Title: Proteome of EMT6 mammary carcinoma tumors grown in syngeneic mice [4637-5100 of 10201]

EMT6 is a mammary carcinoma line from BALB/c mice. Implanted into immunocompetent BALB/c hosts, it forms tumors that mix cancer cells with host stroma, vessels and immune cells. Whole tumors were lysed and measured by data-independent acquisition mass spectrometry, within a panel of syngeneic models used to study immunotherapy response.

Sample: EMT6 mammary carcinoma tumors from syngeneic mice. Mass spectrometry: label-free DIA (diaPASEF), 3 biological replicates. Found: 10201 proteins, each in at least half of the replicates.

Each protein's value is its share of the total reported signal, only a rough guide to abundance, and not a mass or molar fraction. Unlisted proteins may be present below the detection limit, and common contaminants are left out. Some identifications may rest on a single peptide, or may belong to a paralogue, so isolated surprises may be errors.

gene,description,abundance (ppm),found_in
Sestd1,SEC14 domain and spectrin repeat-containing protein 1,16,3/3
Lpcat4,Lysophospholipid acyltransferase LPCAT4,16,3/3
Spout1,28S rRNA (uridine-N(3))-methyltransferase,16,3/3
Lin7a,Protein lin-7 homolog A,16,3/3
Dtnbp1,Dysbindin,16,3/3
Tk1,"Thymidine kinase, cytosolic",16,3/3
Hmbs,Porphobilinogen deaminase,16,3/3
Loxl3,Lysyl oxidase homolog 3,16,3/3
Ccdc86,Coiled-coil domain-containing protein 86,16,3/3
Ltv1,Protein LTV1 homolog,16,3/3
Creg1,Protein CREG1,16,3/3
Arl2bp,ADP-ribosylation factor-like protein 2-binding protein,16,3/3
Mrpl58,Large ribosomal subunit protein mL62,16,3/3
Hltf,Helicase-like transcription factor,16,3/3
Med16,Mediator of RNA polymerase II transcription subunit 16,16,3/3
Syne1,Nesprin-1,16,3/3
Gpatch11,G patch domain-containing protein 11,16,3/3
Oas3,2'-5'-oligoadenylate synthase 3,16,3/3
Tmprss13,Transmembrane protease serine 13,16,3/3
Cryab,Alpha-crystallin B chain,16,3/3
Paox,Peroxisomal N(1)-acetyl-spermine/spermidine oxidase,16,3/3
Cyp4f14,Leukotriene-B4 omega-hydroxylase 3,16,3/3
Inpp1,Inositol polyphosphate 1-phosphatase,16,3/3
Tcof1,Treacle protein,16,3/3
Clec5a,C-type lectin domain family 5 member A,16,3/3
Decr2,"Peroxisomal 2,4-dienoyl-CoA reductase [(3E)-enoyl-CoA-producing]",16,3/3
Cmc2,COX assembly mitochondrial protein 2 homolog,16,3/3
Qtrt2,Queuine tRNA-ribosyltransferase accessory subunit 2,16,3/3
Golph3l,Golgi phosphoprotein 3-like,16,3/3
Mindy1,Ubiquitin carboxyl-terminal hydrolase MINDY-1,16,3/3
Tmem70,"Transmembrane protein 70, mitochondrial",16,3/3
Patl1,Protein PAT1 homolog 1,16,3/3
Tmem41b,Transmembrane protein 41B,16,3/3
Rft1,Man(5)GlcNAc(2)-PP-dolichol translocation protein RFT1,16,3/3
Smg8,Nonsense-mediated mRNA decay factor SMG8,16,3/3
Mitd1,MIT domain-containing protein 1,16,3/3
Fam210b,"Protein FAM210B, mitochondrial",16,3/3
Tnfaip8l2,Tumor necrosis factor alpha-induced protein 8-like protein 2,16,3/3
Heatr6,HEAT repeat-containing protein 6,16,3/3
Nudt19,Acyl-coenzyme A diphosphatase NUDT19,16,3/3
Lias,"Lipoyl synthase, mitochondrial",16,3/3
Prkar2a,cAMP-dependent protein kinase type II-alpha regulatory subunit,16,3/3
Septin5,Septin-5,16,3/3
Sorbs1,Sorbin and SH3 domain-containing protein 1,16,3/3
Slc39a10,Zinc transporter ZIP10,16,3/3
Psmb5,Proteasome subunit beta type-5,16,3/3
Sp1,Transcription factor Sp1,15,3/3
Slc41a3,Solute carrier family 41 member 3,15,3/3
Xrcc1,DNA repair protein XRCC1,15,3/3
Eipr1,EARP and GARP complex-interacting protein 1,15,3/3
Phyh,"Phytanoyl-CoA dioxygenase, peroxisomal",15,3/3
Med20,Mediator of RNA polymerase II transcription subunit 20,15,3/3
Sumf1,Formylglycine-generating enzyme,15,3/3
Rrp15,RRP15-like protein,15,3/3
Arhgef17,Rho guanine nucleotide exchange factor 17,15,3/3
Meak7,MTOR-associated protein MEAK7,15,3/3
Flvcr1,Choline/ethanolamine transporter FLVCR1,15,3/3
Tinf2,TERF1-interacting nuclear factor 2,15,3/3
Mrps30,Large ribosomal subunit protein mL65,15,3/3
Clp1,Polyribonucleotide 5'-hydroxyl-kinase Clp1,15,3/3
Map3k4,Mitogen-activated protein kinase kinase kinase 4,15,3/3
H2-Eb1,"H-2 class II histocompatibility antigen, E-B beta chain",15,3/3
Ap3s2,AP-3 complex subunit sigma-2,15,3/3
Kiaa0319l,Dyslexia-associated protein KIAA0319-like protein,15,3/3
Cyp2d11,Cytochrome P450 2D11,15,2/3
Stx3,Syntaxin-3,15,3/3
Elp6,Elongator complex protein 6,15,3/3
Tacc3,Transforming acidic coiled-coil-containing protein 3,15,3/3
Kifbp,KIF-binding protein,15,3/3
Kctd15,BTB/POZ domain-containing protein KCTD15,15,3/3
Wiz,Protein Wiz,15,3/3
Znhit3,Zinc finger HIT domain-containing protein 3,15,3/3
Cebpb,CCAAT/enhancer-binding protein beta,15,3/3
Plekha4,Pleckstrin homology domain-containing family A member 4,15,2/3
Casp9,Caspase-9,15,3/3
Rexo4,RNA exonuclease 4,15,3/3
Mthfs,5-formyltetrahydrofolate cyclo-ligase,15,3/3
Ythdc1,YTH domain-containing protein 1,15,3/3
Rhbdd1,Rhomboid-related protein 4,15,3/3
Mier1,Mesoderm induction early response protein 1,15,3/3
Prpf39,Pre-mRNA-processing factor 39,15,3/3
Etv6,Transcription factor ETV6,15,3/3
Lox,Protein-lysine 6-oxidase,15,3/3
Manba,Beta-mannosidase,15,3/3
Abraxas1,BRCA1-A complex subunit Abraxas 1,15,3/3
Fbxl20,F-box/LRR-repeat protein 20,15,3/3
Ctu2,Cytoplasmic tRNA 2-thiolation protein 2,15,3/3
Stxbp5,Syntaxin-binding protein 5,15,3/3
Tmem53,Transmembrane protein 53,15,3/3
Rilpl1,RILP-like protein 1,15,3/3
Ankrd13a,Ankyrin repeat domain-containing protein 13A,15,3/3
Gabarap,Gamma-aminobutyric acid receptor-associated protein,15,3/3
Top3b,DNA topoisomerase 3-beta-1,15,3/3
Bloc1s1,Biogenesis of lysosome-related organelles complex 1 subunit 1,15,3/3
Tmem192,Transmembrane protein 192,15,3/3
Ltbp4,Latent-transforming growth factor beta-binding protein 4,15,3/3
Znf385a,Zinc finger protein 385A,15,3/3
Atg16l1,Autophagy-related protein 16-1,15,3/3
Smc5,Structural maintenance of chromosomes protein 5,15,3/3
Alg1,Chitobiosyldiphosphodolichol beta-mannosyltransferase,15,3/3
Leprot,Leptin receptor gene-related protein,15,3/3
C1galt1,Glycoprotein-N-acetylgalactosamine 3-beta-galactosyltransferase 1,15,3/3
Icam2,Intercellular adhesion molecule 2,15,3/3
Mettl16,RNA N(6)-adenosine-methyltransferase METTL16,15,3/3
Tmlhe,"Trimethyllysine dioxygenase, mitochondrial",15,3/3
Iqgap2,Ras GTPase-activating-like protein IQGAP2,15,3/3
Ch25h,Cholesterol 25-hydroxylase,15,3/3
Ipo8,Importin-8,15,3/3
Ntan1,Protein N-terminal asparagine amidohydrolase,15,3/3
Gpx7,Glutathione peroxidase 7,15,3/3
Nup210,Nuclear pore membrane glycoprotein 210,15,3/3
Igfals,Insulin-like growth factor-binding protein complex acid labile subunit,15,3/3
Pop4,Ribonuclease P protein subunit p29,15,3/3
Prkd2,Serine/threonine-protein kinase D2,15,3/3
Lkaaear1,Protein LKAAEAR1,15,3/3
Gnl2,Nucleolar GTP-binding protein 2,15,3/3
Ptprb,Receptor-type tyrosine-protein phosphatase beta,15,3/3
Ddx52,Probable ATP-dependent RNA helicase DDX52,15,3/3
Cpped1,Serine/threonine-protein phosphatase CPPED1,15,3/3
Egln3,Prolyl hydroxylase EGLN3,15,3/3
Oplah,5-oxoprolinase,15,3/3
Scfd2,Sec1 family domain-containing protein 2,15,3/3
Col5a2,Collagen alpha-2(V) chain,15,3/3
Aldh4a1,"Delta-1-pyrroline-5-carboxylate dehydrogenase, mitochondrial",15,3/3
mt-Nd2,NADH-ubiquinone oxidoreductase chain 2,15,3/3
Mcm3ap,Germinal-center associated nuclear protein,15,3/3
Tex2,Testis-expressed protein 2,15,3/3
Vps37c,Vacuolar protein sorting-associated protein 37C,15,3/3
Mzt1,Mitotic-spindle organizing protein 1,15,3/3
Slc27a1,Long-chain fatty acid transport protein 1,15,3/3
Mecp2,Methyl-CpG-binding protein 2,15,3/3
Wdr55,WD repeat-containing protein 55,15,3/3
Cd300lf,CMRF35-like molecule 1,15,3/3
Nfatc1,"Nuclear factor of activated T-cells, cytoplasmic 1",15,3/3
Eva1a,Protein eva-1 homolog A,15,3/3
Ifrd1,Interferon-related developmental regulator 1,15,3/3
Ascc1,Activating signal cointegrator 1 complex subunit 1,15,3/3
Folr2,Folate receptor beta,15,3/3
Sos1,Son of sevenless homolog 1,15,3/3
Brd3,Bromodomain-containing protein 3,15,3/3
Commd9,COMM domain-containing protein 9,15,3/3
Bmp2k,BMP-2-inducible protein kinase,15,3/3
Chmp6,Charged multivesicular body protein 6,15,3/3
Tle1,Transducin-like enhancer protein 1,15,3/3
Osmr,Oncostatin-M-specific receptor subunit beta,15,3/3
Hemk2,Methyltransferase HEMK2,15,3/3
Tbck,TBC domain-containing protein kinase-like protein,15,3/3
Trim59,Tripartite motif-containing protein 59,15,3/3
Ppfia2,Liprin-alpha-2,15,3/3
Ldlrap1,Low density lipoprotein receptor adapter protein 1,15,3/3
Kctd5,BTB/POZ domain-containing protein KCTD5,15,3/3
Plekhf1,Pleckstrin homology domain-containing family F member 1,15,3/3
Synj1,Synaptojanin-1,15,3/3
Dapk3,Death-associated protein kinase 3,15,3/3
Etv4,ETS translocation variant 4,15,2/3
Dhrsx,Polyprenol dehydrogenase,15,3/3
Nr3c1,Glucocorticoid receptor,15,3/3
Iqsec2,IQ motif and SEC7 domain-containing protein 2,15,3/3
Mmtag2,Multiple myeloma tumor-associated protein 2 homolog,15,3/3
Mios,GATOR2 complex protein MIOS,15,3/3
Slc7a6os,Probable RNA polymerase II nuclear localization protein SLC7A6OS,15,3/3
Sik3,Serine/threonine-protein kinase SIK3,15,3/3
Rnf2,E3 ubiquitin-protein ligase RING2,15,3/3
Sft2d2,Vesicle transport protein SFT2B,15,3/3
Mrps24,Small ribosomal subunit protein uS3m,15,3/3
Nipsnap1,Protein NipSnap homolog 1,15,3/3
Taf5l,TAF5-like RNA polymerase II p300/CBP-associated factor-associated factor 65 kDa subunit 5L,15,3/3
Fam89b,Leucine repeat adapter protein 25,15,3/3
Leo1,RNA polymerase-associated protein LEO1,15,3/3
Zdhhc20,Palmitoyltransferase ZDHHC20,15,3/3
Gpkow,G-patch domain and KOW motifs-containing protein,15,3/3
Tep1,Telomerase protein component 1,15,3/3
Phldb2,Pleckstrin homology-like domain family B member 2,15,3/3
Rfx1,MHC class II regulatory factor RFX1,15,3/3
Trim24,Transcription intermediary factor 1-alpha,15,3/3
Slc35b1,Solute carrier family 35 member B1,15,3/3
Efnb2,Ephrin-B2,15,3/3
Jund,Transcription factor JunD,15,3/3
Fry,Protein furry homolog,15,3/3
Coa3,"Cytochrome c oxidase assembly factor 3 homolog, mitochondrial",15,3/3
Ddx10,Probable ATP-dependent RNA helicase DDX10,15,3/3
Mff,Mitochondrial fission factor,15,3/3
Dph7,Diphthine methyltransferase,15,3/3
Csf1r,Macrophage colony-stimulating factor 1 receptor,15,3/3
Cyp2s1,Cytochrome P450 2S1,15,3/3
Ppp2r2d,Serine/threonine-protein phosphatase 2A 55 kDa regulatory subunit B delta isoform,15,3/3
Rpp25l,Ribonuclease P protein subunit p25-like protein,15,3/3
Klc2,Kinesin light chain 2,15,3/3
Nit1,Deaminated glutathione amidase,15,3/3
Fpgs,"Folylpolyglutamate synthase, mitochondrial",15,3/3
Septin6,Septin-6,15,3/3
Atrx,Transcriptional regulator ATRX,15,3/3
Fcn1,Ficolin-1,15,3/3
Med13l,Mediator of RNA polymerase II transcription subunit 13-like,15,3/3
Nfat5,Nuclear factor of activated T-cells 5,15,3/3
Nmt2,Glycylpeptide N-tetradecanoyltransferase 2,15,3/3
Crabp2,Cellular retinoic acid-binding protein 2,15,3/3
Glt8d1,Glycosyltransferase 8 domain-containing protein 1,15,3/3
Zfyve27,Protrudin,15,3/3
Upp2,Uridine phosphorylase 2,15,2/3
Gzmg,Granzyme G,15,3/3
Cwc22,Pre-mRNA-splicing factor CWC22 homolog,15,3/3
Endog,"Endonuclease G, mitochondrial",15,3/3
Stfa2,Stefin-2,15,3/3
Tmem18,Transmembrane protein 18,15,3/3
Rftn1,Raftlin,15,3/3
Rhag,Ammonium transporter Rh type A,14,3/3
Ttc39b,Tetratricopeptide repeat protein 39B,14,3/3
Wdr7,WD repeat-containing protein 7,14,3/3
Cd200,OX-2 membrane glycoprotein,14,3/3
Bcl2l1,Bcl-2-like protein 1,14,3/3
Fbxo30,F-box only protein 30,14,3/3
Crocc,Rootletin,14,3/3
Sgpp1,Sphingosine-1-phosphate phosphatase 1,14,3/3
Prg2,Bone marrow proteoglycan,14,3/3
Lrba,Lipopolysaccharide-responsive and beige-like anchor protein,14,3/3
Atp11c,Phospholipid-transporting ATPase 11C,14,3/3
Atraid,All-trans retinoic acid-induced differentiation factor,14,3/3
Lrrc41,Leucine-rich repeat-containing protein 41,14,3/3
Brd2,Bromodomain-containing protein 2,14,3/3
Pisd,"Phosphatidylserine decarboxylase proenzyme, mitochondrial",14,3/3
Rnd3,Rho-related GTP-binding protein RhoE,14,3/3
Baz2a,Bromodomain adjacent to zinc finger domain protein 2A,14,3/3
Pikfyve,1-phosphatidylinositol 3-phosphate 5-kinase,14,3/3
F5,Coagulation factor V,14,3/3
Pi4kb,Phosphatidylinositol 4-kinase beta,14,3/3
Fcsk,L-fucose kinase,14,3/3
Dynlt2b,Dynein light chain Tctex-type protein 2B,14,3/3
Tspan9,Tetraspanin-9,14,3/3
Plxnb3,Plexin-B3,14,3/3
Iscu,Iron-sulfur cluster assembly enzyme ISCU,14,3/3
Pitpnc1,Cytoplasmic phosphatidylinositol transfer protein 1,14,3/3
Tmem120a,Transmembrane protein 120A,14,3/3
E2f4,Transcription factor E2F4,14,3/3
Mrps26,Small ribosomal subunit protein mS26,14,3/3
Dda1,DET1- and DDB1-associated protein 1,14,3/3
Ctc1,CST complex subunit CTC1,14,3/3
Cask,Peripheral plasma membrane protein CASK,14,3/3
Pus10,tRNA pseudouridine synthase Pus10,14,3/3
Srd5a3,Polyprenal reductase,14,3/3
Tgfb1i1,Transforming growth factor beta-1-induced transcript 1 protein,14,3/3
Tst,Thiosulfate sulfurtransferase,14,3/3
Pakap,PALM2-AKAP2 fusion protein,14,3/3
Map2k3,Dual specificity mitogen-activated protein kinase kinase 3,14,3/3
Mlycd,"Malonyl-CoA decarboxylase, mitochondrial",14,3/3
Crip2,Cysteine-rich protein 2,14,3/3
Spata9,Spermatogenesis-associated protein 9,14,3/3
Med30,Mediator of RNA polymerase II transcription subunit 30,14,3/3
Pik3r2,Phosphatidylinositol 3-kinase regulatory subunit beta,14,3/3
Slc20a1,Sodium-dependent phosphate transporter 1,14,3/3
Rpp38,Ribonuclease P protein subunit p38,14,3/3
Mtarc1,Mitochondrial amidoxime-reducing component 1,14,3/3
Atpaf2,ATP synthase mitochondrial F1 complex assembly factor 2,14,3/3
Dbr1,Lariat debranching enzyme,14,3/3
Stn1,CST complex subunit STN1,14,3/3
Tcf21,Transcription factor 21,14,3/3
Rbfox3,RNA binding protein fox-1 homolog 3,14,3/3
Cfap58,Cilia- and flagella-associated protein 58,14,3/3
Cystm1,Cysteine-rich and transmembrane domain-containing protein 1,14,3/3
Tpcn2,Two pore channel protein 2,14,3/3
Pgpep1,Pyroglutamyl-peptidase 1,14,3/3
Mpi,Mannose-6-phosphate isomerase,14,3/3
Ncapg2,Condensin-2 complex subunit G2,14,3/3
B4gat1,"Beta-1,4-glucuronyltransferase 1",14,3/3
Ralbp1,RalA-binding protein 1,14,3/3
Tulp3,Tubby-related protein 3,14,3/3
Riok2,Serine/threonine-protein kinase RIO2,14,3/3
Echdc1,Ethylmalonyl-CoA decarboxylase,14,3/3
Ppp4r3b,Serine/threonine-protein phosphatase 4 regulatory subunit 3B,14,3/3
Ndst1,Bifunctional heparan sulfate N-deacetylase/N-sulfotransferase 1,14,3/3
Edem3,ER degradation-enhancing alpha-mannosidase-like protein 3,14,3/3
Pmvk,Phosphomevalonate kinase,14,3/3
Tmem131,Transmembrane protein 131,14,3/3
Cdk17,Cyclin-dependent kinase 17,14,3/3
Edc3,Enhancer of mRNA-decapping protein 3,14,3/3
Cox19,Cytochrome c oxidase assembly protein COX19,14,3/3
Map2k6,Dual specificity mitogen-activated protein kinase kinase 6,14,3/3
Macrod1,ADP-ribose glycohydrolase MACROD1,14,3/3
Ints7,Integrator complex subunit 7,14,3/3
Rprd1a,Regulation of nuclear pre-mRNA domain-containing protein 1A,14,3/3
Kras,GTPase KRas,14,3/3
Wdr20,WD repeat-containing protein 20,14,3/3
Entpd7,Ectonucleoside triphosphate diphosphohydrolase 7,14,3/3
Chd2,Chromodomain-helicase-DNA-binding protein 2,14,3/3
Urb1,Nucleolar pre-ribosomal-associated protein 1,14,3/3
Vezt,Vezatin,14,3/3
Ints9,Integrator complex subunit 9,14,3/3
Ngdn,Neuroguidin,14,3/3
Bloc1s4,Biogenesis of lysosome-related organelles complex 1 subunit 4,14,3/3
Mrpl27,Large ribosomal subunit protein bL27m,14,3/3
Cdc7,Cell division cycle 7-related protein kinase,14,3/3
Myh7b,Myosin-7B,14,3/3
Ltbp3,Latent-transforming growth factor beta-binding protein 3,14,3/3
Neu1,Sialidase-1,14,3/3
Diablo,Diablo IAP-binding mitochondrial protein,14,3/3
Ccnl1,Cyclin-L1,14,3/3
Pdcd2,Programmed cell death protein 2,14,3/3
Trpv4,Transient receptor potential cation channel subfamily V member 4,14,3/3
Sc5d,Lathosterol oxidase,14,3/3
Parl,"Presenilin-associated rhomboid-like protein, mitochondrial",14,3/3
Gne,Bifunctional UDP-N-acetylglucosamine 2-epimerase/N-acetylmannosamine kinase,14,3/3
Gbp5,Guanylate-binding protein 5,14,3/3
Slc39a6,Zinc transporter ZIP6,14,3/3
Anapc7,Anaphase-promoting complex subunit 7,14,3/3
Ndufa1,NADH dehydrogenase [ubiquinone] 1 alpha subcomplex subunit 1,14,3/3
Tom1l2,TOM1-like protein 2,14,3/3
Agtrap,Type-1 angiotensin II receptor-associated protein,14,3/3
B4galt7,"Beta-1,4-galactosyltransferase 7",14,3/3
Elp5,Elongator complex protein 5,14,3/3
Vps50,Syndetin,14,3/3
Kti12,Protein KTI12 homolog,14,3/3
Gtf2ird2,General transcription factor II-I repeat domain-containing protein 2,14,3/3
Tut1,Speckle targeted PIP5K1A-regulated poly(A) polymerase,14,3/3
Ythdf2,YTH domain-containing family protein 2,14,3/3
Mrpl30,Large ribosomal subunit protein uL30m,14,3/3
P01630,Ig kappa chain V-II region 7S34.1,14,3/3
Gatb,"Glutamyl-tRNA(Gln) amidotransferase subunit B, mitochondrial",14,3/3
Pold2,DNA polymerase delta subunit 2,14,3/3
Cd72,B-cell differentiation antigen CD72,14,3/3
Pet117,"Protein PET117 homolog, mitochondrial",14,3/3
Mrpl3,Large ribosomal subunit protein uL3m,14,3/3
Tmcc2,Transmembrane and coiled-coil domains protein 2,14,3/3
Bcas3,BCAS3 microtubule associated cell migration factor,14,3/3
Tbcc,Tubulin-specific chaperone C,14,3/3
Fzd1,Frizzled-1,14,3/3
Map1a,Microtubule-associated protein 1A,14,3/3
Slc29a3,Equilibrative nucleoside transporter 3,14,3/3
Atad2,ATPase family AAA domain-containing protein 2,14,3/3
Cpn1,Carboxypeptidase N catalytic chain,14,3/3
Fhl1,Four and a half LIM domains protein 1,14,3/3
Rfc5,Replication factor C subunit 5,14,3/3
Rgp1,RAB6A-GEF complex partner protein 2,14,3/3
Bnip2,BCL2/adenovirus E1B 19 kDa protein-interacting protein 2,14,3/3
Q8C0X8,Sperm motility kinase X,14,3/3
Ggt5,Glutathione hydrolase 5 proenzyme,14,3/3
Med23,Mediator of RNA polymerase II transcription subunit 23,14,3/3
Tatdn1,Deoxyribonuclease TATDN1,14,3/3
Dcun1d5,DCN1-like protein 5,14,3/3
Morc3,MORC family CW-type zinc finger protein 3,14,3/3
Mettl9,Protein-L-histidine N-pros-methyltransferase,14,3/3
Arrb1,Beta-arrestin-1,14,3/3
Cdkn1b,Cyclin-dependent kinase inhibitor 1B,14,3/3
Atxn3,Ataxin-3,14,3/3
Ift25,Intraflagellar transport protein 25 homolog,14,3/3
Tmem147,BOS complex subunit TMEM147,14,3/3
Grk6,G protein-coupled receptor kinase 6,14,3/3
Rab30,Ras-related protein Rab-30,14,3/3
Pik3ca,"Phosphatidylinositol 4,5-bisphosphate 3-kinase catalytic subunit alpha isoform",14,3/3
Nbeal2,Neurobeachin-like protein 2,14,3/3
Cnnm3,Metal transporter CNNM3,14,3/3
Xpo6,Exportin-6,14,3/3
Vrk2,Serine/threonine-protein kinase VRK2,14,3/3
Akt1s1,Proline-rich AKT1 substrate 1,14,3/3
Dock6,Dedicator of cytokinesis protein 6,14,3/3
Mindy3,Ubiquitin carboxyl-terminal hydrolase MINDY-3,14,3/3
Sys1,Protein SYS1 homolog,14,3/3
Nt5dc1,5'-nucleotidase domain-containing protein 1,14,3/3
Rimoc1,RAB7A-interacting MON1-CCZ1 complex subunit 1,13,3/3
Lcp2,Lymphocyte cytosolic protein 2,13,3/3
Hmmr,Hyaluronan mediated motility receptor,13,3/3
Ssbp3,Single-stranded DNA-binding protein 3,13,3/3
Alg14,UDP-N-acetylglucosamine transferase subunit ALG14,13,3/3
Crabp1,Cellular retinoic acid-binding protein 1,13,3/3
Wdr45,WD repeat domain phosphoinositide-interacting protein 4,13,3/3
Qdpr,Dihydropteridine reductase,13,3/3
Prim2,DNA primase large subunit,13,3/3
Elmod2,ELMO domain-containing protein 2,13,3/3
P18525,Ig heavy chain V region 5-84,13,3/3
Dock11,Dedicator of cytokinesis protein 11,13,3/3
Arhgef12,Rho guanine nucleotide exchange factor 12,13,3/3
Slc25a46,Mitochondrial outer membrane protein SLC25A46,13,3/3
Gmip,GEM-interacting protein,13,3/3
Zfp36l2,mRNA decay activator protein ZFP36L2,13,3/3
H60b,Histocompatibility antigen 60b,13,3/3
Hsd17b8,(3R)-3-hydroxyacyl-CoA dehydrogenase,13,3/3
Pxk,PX domain-containing protein kinase-like protein,13,3/3
Aldh1a1,Aldehyde dehydrogenase 1A1,13,3/3
Ciao2b,Cytosolic iron-sulfur assembly component 2B,13,3/3
Tnfrsf22,Tumor necrosis factor receptor superfamily member 22,13,3/3
Hmgcs2,"Hydroxymethylglutaryl-CoA synthase, mitochondrial",13,3/3
Lamb2,Laminin subunit beta-2,13,3/3
Cirop,Ciliated left-right organizer metallopeptidase,13,3/3
Sorbs3,Vinexin,13,3/3
Cdh5,Cadherin-5,13,3/3
Sfxn5,Sideroflexin-5,13,3/3
Rpf1,Ribosome production factor 1,13,3/3
Hagh,"Hydroxyacylglutathione hydrolase, mitochondrial",13,3/3
Scly,Selenocysteine lyase,13,3/3
P01823,Ig heavy chain V region 36-60,13,3/3
Nelfe,Negative elongation factor E,13,3/3
Opa3,Optic atrophy 3 protein homolog,13,3/3
Malsu1,Mitochondrial assembly of ribosomal large subunit protein 1,13,3/3
Cyp7b1,Cytochrome P450 7B1,13,3/3
Lmbrd2,G-protein coupled receptor-associated protein LMBRD2,13,3/3
Wdr41,WD repeat-containing protein 41,13,3/3
Smc6,Structural maintenance of chromosomes protein 6,13,3/3
Ano8,Anoctamin-8,13,3/3
Rgs10,Regulator of G-protein signaling 10,13,3/3
Pir,Pirin,13,3/3
Cacul1,CDK2-associated and cullin domain-containing protein 1,13,3/3
Ccdc90b,"Coiled-coil domain-containing protein 90B, mitochondrial",13,3/3
Dip2a,Disco-interacting protein 2 homolog A,13,3/3
Ptgis,Prostacyclin synthase,13,3/3
Glce,D-glucuronyl C5-epimerase,13,3/3
Samd9l,Sterile alpha motif domain-containing protein 9-like,13,3/3
Esam,Endothelial cell-selective adhesion molecule,13,3/3
Zcchc24,Zinc finger CCHC domain-containing protein 24,13,3/3
Rab3il1,Guanine nucleotide exchange factor for Rab-3A,13,3/3
Dpp8,Dipeptidyl peptidase 8,13,3/3
Paxbp1,PAX3- and PAX7-binding protein 1,13,3/3
Rel,Proto-oncogene c-Rel,13,3/3
Ovca2,Esterase OVCA2,13,3/3
Ankrd44,Serine/threonine-protein phosphatase 6 regulatory ankyrin repeat subunit B,13,3/3
Taf12,Transcription initiation factor TFIID subunit 12,13,3/3
Agap1,"Arf-GAP with GTPase, ANK repeat and PH domain-containing protein 1",13,3/3
Sars2,"Serine--tRNA ligase, mitochondrial",13,3/3
Raf1,RAF proto-oncogene serine/threonine-protein kinase,13,3/3
Scara3,Scavenger receptor class A member 3,13,3/3
Yipf6,Protein YIPF6,13,3/3
Mipep,Mitochondrial intermediate peptidase,13,3/3
Mlf2,Myeloid leukemia factor 2,13,3/3
Ciao3,Cytosolic iron-sulfur assembly component 3,13,3/3
Mib1,E3 ubiquitin-protein ligase MIB1,13,3/3
Hrob,Homologous recombination OB-fold protein,13,3/3
Abhd1,Protein ABHD1,13,3/3
Nudt8,Mitochondrial coenzyme A diphosphatase NUDT8,13,3/3
Ctdspl2,CTD small phosphatase-like protein 2,13,3/3
Dram2,DNA damage-regulated autophagy modulator protein 2,13,3/3
Q9D937,Uncharacterized protein C11orf98 homolog,13,3/3
Borcs5,BLOC-1-related complex subunit 5,13,3/3
Snx8,Sorting nexin-8,13,3/3
Kbtbd11,Kelch repeat and BTB domain-containing protein 11,13,3/3
Eef1akmt2,EEF1A lysine methyltransferase 2,13,3/3
Mylk,"Myosin light chain kinase, smooth muscle",13,3/3
Trmu,Mitochondrial tRNA-specific 2-thiouridylase 1,13,3/3
Dennd2b,DENN domain-containing protein 2B,13,3/3
Chaf1a,Chromatin assembly factor 1 subunit A,13,3/3
Cryl1,Lambda-crystallin homolog,13,3/3
Rmnd5a,E3 ubiquitin-protein ligase RMND5A,13,3/3
Helb,DNA helicase B,13,3/3
Gramd1a,Protein Aster-A,13,3/3
Dhx58,ATP-dependent RNA helicase DHX58,13,3/3
Taok2,Serine/threonine-protein kinase TAO2,13,3/3
Ccnt1,Cyclin-T1,13,3/3
Rprd2,Regulation of nuclear pre-mRNA domain-containing protein 2,13,3/3
Cetn3,Centrin-3,13,3/3
Fez2,Fasciculation and elongation protein zeta-2,13,3/3
Selenow,Selenoprotein W,13,3/3
Rbpms2,RNA-binding protein with multiple splicing 2,13,3/3
Epn1,Epsin-1,13,3/3
Pdpr,"Pyruvate dehydrogenase phosphatase regulatory subunit, mitochondrial",13,3/3
Ncbp3,Nuclear cap-binding protein subunit 3,13,3/3
H2-DMa,"Class II histocompatibility antigen, M alpha chain",13,3/3
Necap1,Adaptin ear-binding coat-associated protein 1,13,3/3
Rtkn,Rhotekin,13,3/3
Mrps33,Small ribosomal subunit protein mS33,13,3/3
Rbm7,RNA-binding protein 7,13,3/3
Csf2ra,Granulocyte-macrophage colony-stimulating factor receptor subunit alpha,13,3/3
Ubp1,Upstream-binding protein 1,13,3/3
Polr1b,DNA-directed RNA polymerase I subunit RPA2,13,3/3
Brat1,Integrator complex assembly factor BRAT1,13,3/3
Shoc2,Leucine-rich repeat protein SHOC-2,13,3/3
Ube2f,NEDD8-conjugating enzyme UBE2F,13,3/3
Brcc3dc,Lys-63-specific deubiquitinase BRCC36-like,13,3/3